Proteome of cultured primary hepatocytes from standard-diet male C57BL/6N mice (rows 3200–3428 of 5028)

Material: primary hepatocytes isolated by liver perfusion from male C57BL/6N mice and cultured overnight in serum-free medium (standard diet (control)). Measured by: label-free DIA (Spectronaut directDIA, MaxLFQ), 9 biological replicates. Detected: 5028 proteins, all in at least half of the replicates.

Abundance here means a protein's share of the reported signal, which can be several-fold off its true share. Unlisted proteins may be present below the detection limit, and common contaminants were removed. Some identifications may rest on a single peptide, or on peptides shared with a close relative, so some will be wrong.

* NEDD8 ultimate buster 1 (Nub1)	13 ppm
* Uncharacterized protein FLJ45252 homolog (Q6PIU9)	13 ppm
* Bifunctional heparan sulfate N-deacetylase/N-sulfotransferase 1 (Ndst1)	13 ppm
* Copper transport protein ATOX1 (Atox1)	13 ppm
* Tyrosine-protein phosphatase non-receptor type 1 (Ptpn1)	13 ppm
* Biogenesis of lysosome-related organelles complex 1 subunit 1 (Bloc1s1)	13 ppm
* Erbin (Erbin)	13 ppm
* Cytohesin-3 (Cyth3/Cyth2/Cyth1)	13 ppm
* Polypyrimidine tract-binding protein 2 (Ptbp2)	13 ppm
* Ubiquitin carboxyl-terminal hydrolase MINDY-3 (Mindy3)	13 ppm
* Monocyte differentiation antigen CD14 (Cd14)	13 ppm
* Family with sequence similarity 98, member C (Fam98c)	13 ppm
* 17S U2 SnRNP complex component HTATSF1 (Htatsf1)	13 ppm
* Hippocalcin-like protein 1 (Hpcal1)	13 ppm
* WD repeat-containing protein 13 (Wdr13)	13 ppm
* PALM2-AKAP2 fusion protein (Pakap)	13 ppm
* Dynein light chain 2, cytoplasmic (Dynll2)	13 ppm
* Neuroblastoma amplified sequence (Nbas)	12 ppm
* Activator of 90 kDa heat shock protein ATPase homolog 2 (Ahsa2)	12 ppm
* Ras-related protein Rap-2c (Rap2c)	12 ppm
* Integral membrane protein GPR180 (Gpr180)	12 ppm
* Coiled-coil domain-containing protein 167 (Ccdc167)	12 ppm
* COMM domain-containing protein 5 (Commd5)	12 ppm
* RUS family member 1 (Rusf1)	12 ppm
* Retinol dehydrogenase 13 (Rdh13)	12 ppm
* Brefeldin A-inhibited guanine nucleotide-exchange protein 1 (Arfgef1)	12 ppm
* WD repeat domain 45 (Wdr45)	12 ppm
* ATP-binding cassette sub-family D member 1 (Abcd1)	12 ppm
* Activating signal cointegrator 1 complex subunit 1 (Ascc1)	12 ppm
* Apoptotic chromatin condensation inducer in the nucleus (Acin1)	12 ppm
* Serine/threonine-protein phosphatase 2A 56 kDa regulatory subunit epsilon isoform (Ppp2r5e)	12 ppm
* E3 ubiquitin-protein ligase TRIM47 (Trim47)	12 ppm
* Serine/threonine-protein phosphatase 6 regulatory subunit 3 (Ppp6r3)	12 ppm
* Protein FAM50A (Fam50a)	12 ppm
* U4/U6 small nuclear ribonucleoprotein Prp31 (Prpf31)	12 ppm
* Galactosylgalactosylxylosylprotein 3-beta-glucuronosyltransferase 3 (B3gat3)	12 ppm
* Large subunit GTPase 1 homolog (Lsg1)	12 ppm
* Ubiquitin-conjugating enzyme E2 H (Ube2h)	12 ppm
* Macrophage mannose receptor 1 (Mrc1)	12 ppm
* Poliovirus receptor (Pvr)	12 ppm
* Transcription initiation factor IIB (Gtf2b)	12 ppm
* Tetratricopeptide repeat protein 36 (Ttc36)	12 ppm
* ER membrane protein complex subunit 10 (Emc10)	12 ppm
* RIKEN cDNA 2310061I04 gene (2310061I04Rik)	12 ppm
* Autophagy-related protein 16-1 (Atg16l1)	12 ppm
* Protein phosphatase 3 catalytic subunit alpha (Ppp3ca)	12 ppm
* E3 ubiquitin-protein ligase HECTD3 (Hectd3)	12 ppm
* Protein argonaute-2 (Ago2)	12 ppm
* Complex III assembly factor LYRM7 (Lyrm7)	12 ppm
* Thioredoxin-related transmembrane protein 4 (Tmx4)	12 ppm
* B-TFIID TATA-box binding protein associated factor 1 (Btaf1)	12 ppm
* LIM and senescent cell antigen-like-containing domain protein (Lims1)	12 ppm
* Folylpolyglutamate synthase, mitochondrial (Fpgs)	12 ppm
* Endophilin-A2 (Sh3gl1)	12 ppm
* Tropomyosin 3, related sequence 7 (Tpm3-rs7)	12 ppm
* Peroxisomal leader peptide-processing protease (Tysnd1)	12 ppm
* Multiple PDZ domain protein (Mpdz)	12 ppm
* TOM1-like protein 1 (Tom1l1)	12 ppm
* FERM domain-containing protein 8 (Frmd8)	12 ppm
* Cytoskeleton-associated protein 5 (Ckap5)	12 ppm
* Sorting nexin 7 (Snx7)	12 ppm
* V-type proton ATPase subunit D (Atp6v1d)	12 ppm
* Calreticulin (Calr4)	12 ppm
* MIF4G domain-containing protein (Mif4gd)	12 ppm
* ATP-dependent RNA helicase DHX29 (Dhx29)	12 ppm
* SAP30-binding protein (Sap30bp)	12 ppm
* Methylthioribulose-1-phosphate dehydratase (Apip)	12 ppm
* Thiosulfate sulfurtransferase/rhodanese-like domain-containing protein 3 (Tstd3)	12 ppm
* Gamma-aminobutyric acid receptor-associated protein (Gabarap)	12 ppm
* Probable cytosolic iron-sulfur protein assembly protein CIAO1 (Ciao1)	12 ppm
* Large ribosomal subunit protein mL51 (Mrpl51)	12 ppm
* Alpha-ketoglutarate-dependent dioxygenase FTO (Fto)	12 ppm
* Phospholysine phosphohistidine inorganic pyrophosphate phosphatase (Lhpp)	12 ppm
* Sulfotransferase (Sult1e1)	12 ppm
* DCN1-like protein 1 (Dcun1d1)	12 ppm
* Ras association (RalGDS/AF-6) and pleckstrin homology domains 1 (Raph1)	12 ppm
* Dystrophin (Dmd)	12 ppm
* Alpha- and gamma-adaptin-binding protein p34 (Aagab)	12 ppm
* Plakophilin-2 (Pkp2)	12 ppm
* Nuclear RNA export factor 1 (Nxf1)	12 ppm
* Mapk-regulated corepressor-interacting protein 1 (Mcrip1)	12 ppm
* Pre-mRNA-splicing factor 38B (Prpf38b)	12 ppm
* Trans-Golgi network integral membrane protein 1 (Tgoln1)	12 ppm
* NFX1-type zinc finger-containing protein 1 (Znfx1)	12 ppm
* Leucine-rich HEV glycoprotein (Lrg1)	12 ppm
* Mitochondrial transcription rescue factor 1 (Mtres1)	12 ppm
* Nucleolar GTP-binding protein 2 (Gnl2)	12 ppm
* Receptor-interacting serine/threonine-protein kinase 1 (Ripk1)	12 ppm
* Adenosine 3'-phospho 5'-phosphosulfate transporter 1 (Slc35b2)	12 ppm
* EH domain-containing protein 2 (Ehd2)	12 ppm
* Muscleblind-like protein 2 (Mbnl2)	12 ppm
* Mitochondrial adenyl nucleotide antiporter SLC25A24 (Slc25a24)	12 ppm
* Rho GTPase-activating protein 35 (Arhgap35)	12 ppm
* Exosome complex component RRP46 (Exosc5)	12 ppm
* Myeloid differentiation primary response protein MyD88 (Myd88)	12 ppm
* Large ribosomal subunit protein mL66 (Mrps18a)	12 ppm
* Charged multivesicular body protein 1B1 (Chmp1b1/Chmp1b2)	12 ppm
* mRNA turnover protein 4 homolog (Mrto4)	12 ppm
* XIAP-associated factor 1 (Xaf1)	12 ppm
* Outer kinetochore KNL1 complex subunit ZWINT (Zwint)	12 ppm
* Solute carrier family 12 member 7 (Slc12a7)	12 ppm
* Bystin (Bysl)	12 ppm
* Nucleoporin p58/p45 (Nup58)	12 ppm
* AN1-type zinc finger protein 6 (Zfand6)	12 ppm
* Leucine-rich repeat-containing protein 40 (Lrrc40)	12 ppm
* Divergent protein kinase domain 2A (Dipk2a)	12 ppm
* LLGL scribble cell polarity complex component 2 (Llgl2)	11 ppm
* Nitric oxide synthase-interacting protein (Nosip)	11 ppm
* Superkiller complex protein 2 (Skic2)	11 ppm
* Leucine-rich repeat-containing protein 57 (Lrrc57)	11 ppm
* KN motif and ankyrin repeat domain-containing protein 2 (Kank2)	11 ppm
* Solute carrier family 25 member 44 (Slc25a44)	11 ppm
* Cysteine protease (Atg4b)	11 ppm
* Myeloid-associated differentiation marker (Myadm)	11 ppm
* Protein YIF1A (Yif1a)	11 ppm
* Endophilin-B1 (Sh3glb1)	11 ppm
* Quinone oxidoreductase-like protein 1 (Cryzl1)	11 ppm
* Phosphatidylinositol 5-phosphate 4-kinase type-2 gamma (Pip4k2c)	11 ppm
* Jupiter microtubule associated homolog 1 (Jpt1)	11 ppm
* SPRY domain-containing protein 7 (Spryd7)	11 ppm
* Carbonic anhydrase-related protein (Ca8)	11 ppm
* Vesicle-trafficking protein SEC22a (Sec22a)	11 ppm
* ADP-ribosylation factor 2 (Arf2)	11 ppm
* Chloride channel CLIC-like protein 1 (Clcc1)	11 ppm
* Caspase recruitment domain-containing protein 19 (Card19)	11 ppm
* PHD finger-like domain-containing protein 5A (Phf5a)	11 ppm
* Microtubule-associated protein 1 light chain 3 alpha (Map1lc3a)	11 ppm
* N-terminal kinase-like protein (Scyl1)	11 ppm
* Vacuolar ATPase assembly protein VMA22 (Vma22)	11 ppm
* Superkiller complex protein 3 (Skic3)	11 ppm
* Tryptophan 2,3-dioxygenase (Tdo2)	11 ppm
* Translation initiation factor IF-3, mitochondrial (Mtif3)	11 ppm
* Exosome complex component RRP45 (Exosc9)	11 ppm
* N-acylneuraminate-9-phosphatase (Nanp)	11 ppm
* Uroporphyrinogen-III synthase (Uros)	11 ppm
* OTU domain-containing protein 7B (Otud7b)	11 ppm
* Rho GTPase-activating protein 17 (Arhgap17)	11 ppm
* N-alpha-acetyltransferase 40 (Naa40)	11 ppm
* Vacuolar protein sorting-associated protein 28 homolog (Vps28)	11 ppm
* Rab3 GTPase-activating protein non-catalytic subunit (Rab3gap2)	11 ppm
* Lipoyl synthase, mitochondrial (Lias)	11 ppm
* Fatty acid desaturase 3 (Fads3)	11 ppm
* Complement factor H (Cfh)	11 ppm
* Calmodulin-1 (Calm1/Calm2/Calm3)	11 ppm
* Lys-63-specific deubiquitinase BRCC36 (Brcc3)	11 ppm
* PX domain-containing protein 1 (Pxdc1)	11 ppm
* Tyrosine-protein kinase (Jak1)	11 ppm
* Transmembrane protein 230 (Tmem230)	11 ppm
* GPN-loop GTPase 1 (Gpn1)	11 ppm
* Esterase OVCA2 (Ovca2)	11 ppm
* Tubulin-specific chaperone E (Tbce)	11 ppm
* T-cell immunomodulatory protein (Itfg1)	11 ppm
* Large ribosomal subunit protein mL52 (Mrpl52)	11 ppm
* Lysosomal cobalamin transport escort protein LMBD1 (Lmbrd1)	11 ppm
* Protein pelota homolog (Pelo)	11 ppm
* Bifunctional 3'-phosphoadenosine 5'-phosphosulfate synthase 1 (Papss1)	11 ppm
* Serine/arginine-rich splicing factor 10 (Srsf10)	11 ppm
* Synaptogyrin-2 (Syngr2)	11 ppm
* Dolichol-phosphate mannosyltransferase subunit 3 (Dpm3)	11 ppm
* DnaJ homolog subfamily B member 2 (Dnajb2)	11 ppm
* Tetratricopeptide repeat protein 39B (Ttc39b)	11 ppm
* Tubulin-specific chaperone C (Tbcc)	11 ppm
* VIP36-like protein (Lman2l)	11 ppm
* Serine/arginine-rich splicing factor 4 (Srsf4)	11 ppm
* Cullin-4B (Cul4b)	11 ppm
* Cdc42-interacting protein 4 (Trip10)	11 ppm
* Perilipin-4 (Plin4)	11 ppm
* Ubiquilin-2 (Ubqln2)	11 ppm
* CD81 antigen (Cd81)	11 ppm
* Thyroid hormone receptor interactor 11 (Trip11)	11 ppm
* Dynein regulatory complex protein 1 (Drc1)	11 ppm
* Lipid droplet-regulating VLDL assembly factor AUP1 (Aup1)	11 ppm
* Cytochrome c oxidase assembly protein COX19 (Cox19)	11 ppm
* Mothers against decapentaplegic homolog 3 (Smad3)	11 ppm
* Charged multivesicular body protein 5 (Chmp5)	11 ppm
* Eukaryotic translation initiation factor 2 subunit 3, Y-linked (Eif2s3y)	11 ppm
* tRNA (adenine(58)-N(1))-methyltransferase non-catalytic subunit TRM6 (Trmt6)	11 ppm
* E3 ubiquitin-protein ligase TRIM56 (Trim56)	11 ppm
* Exosome complex component CSL4 (Exosc1)	11 ppm
* DDB1- and CUL4-associated factor 11 (Dcaf11)	11 ppm
* Rho guanine nucleotide exchange factor 10-like protein (Arhgef10l)	11 ppm
* Serine/threonine-protein kinase mTOR (Mtor)	11 ppm
* GRIP and coiled-coil domain-containing protein 2 (Gcc2)	11 ppm
* Phospholipid transfer protein C2CD2L (C2cd2l)	11 ppm
* Peptidyl-prolyl cis-trans isomerase-like 1 (Ppil1)	11 ppm
* CCR4-NOT transcription complex subunit 9 (Cnot9)	11 ppm
* Nischarin (Nisch)	11 ppm
* Rab GTPase-activating protein 1 (Rabgap1)	11 ppm
* Alpha-1-acid glycoprotein 1 (Orm1)	11 ppm
* ATP-dependent RNA helicase DHX30 (Dhx30)	11 ppm
* Myotubularin-related protein 10 (Mtmr10)	11 ppm
* Nuclear receptor 2C2-associated protein (Nr2c2ap)	11 ppm
* E3 ubiquitin-protein ligase TRIP12 (Trip12)	11 ppm
* Platelet glycoprotein 4 (Cd36)	11 ppm
* Cleavage and polyadenylation specificity factor subunit 3 (Cpsf3)	11 ppm
* Actin-related protein 10 (Actr10)	11 ppm
* Endoplasmic reticulum-Golgi intermediate compartment protein 2 (Ergic2)	11 ppm
* ER lumen protein-retaining receptor 1 (Kdelr1)	11 ppm
* Heparin cofactor 2 (Serpind1)	11 ppm
* NF-kappa-B essential modulator (Ikbkg)	11 ppm
* FK506-binding protein 15 (Fkbp15)	11 ppm
* Cytochrome c oxidase copper chaperone (Cox17)	11 ppm
* COMM domain-containing protein 7 (Commd7)	11 ppm
* SUN domain-containing protein 2 (Sun2)	11 ppm
* Uridine-cytidine kinase-like 1 (Uckl1)	10 ppm
* Syntaxin-binding protein 2 (Stxbp2)	10 ppm
* GPI-anchor transamidase component GPAA1 (Gpaa1)	10 ppm
* RWD domain-containing protein 4 (Rwdd4)	10 ppm
* Acyl-coenzyme A diphosphatase FITM2 (Fitm2)	10 ppm
* Type 1 phosphatidylinositol 4,5-bisphosphate 4-phosphatase (Pip4p1)	10 ppm
* 5'-nucleotidase domain-containing protein 1 (Nt5dc1)	10 ppm
* Transmembrane protein 186 (Tmem186)	10 ppm
* Beta,beta-carotene 15,15'-dioxygenase (Bco1)	10 ppm
* Iron-sulfur cluster transfer protein NUBPL (Nubpl)	10 ppm
* Diphthine methyl ester synthase (Dph5)	10 ppm
* Pleckstrin homology-like domain family A member 1 (Phlda1)	10 ppm
* Actin-like protein 6A (Actl6a)	10 ppm
* Ubiquitin-protein ligase E3A (Ube3a)	10 ppm
* Vacuolar protein sorting-associated protein 18 homolog (Vps18)	10 ppm
* Presenilin-1 (Psen1)	10 ppm
* Sorting nexin-27 (Snx27)	10 ppm
* Serine/arginine repetitive matrix protein 1 (Srrm1)	10 ppm
* Serine/threonine-protein phosphatase CPPED1 (Cpped1)	10 ppm
* Regulator of nonsense transcripts 2 (Upf2)	10 ppm
* Intermembrane lipid transfer protein VPS13C (Vps13c)	10 ppm
* Probable leucine--tRNA ligase, mitochondrial (Lars2)	10 ppm
* Nuclear factor NF-kappa-B p105 subunit (Nfkb1)	10 ppm
* Methionine aminopeptidase 1D, mitochondrial (Metap1d)	10 ppm
* Unconventional myosin-IXb (Myo9b)	10 ppm